**Klk1c6 tissue kallikrein, Rattus norvegicus**

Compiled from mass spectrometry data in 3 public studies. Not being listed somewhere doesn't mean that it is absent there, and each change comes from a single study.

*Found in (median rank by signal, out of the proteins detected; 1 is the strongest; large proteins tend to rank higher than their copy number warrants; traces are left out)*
• intestinal fluid; rank 150 of 480 (1 study)
• submandibular gland; rank 550 of 4700 (1 study)

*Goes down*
• colonic epithelial cells isolated from male Wistar Munich rats; bile acid diet (1% w/w, 10 days) vs control diet: 1.6× (n=5)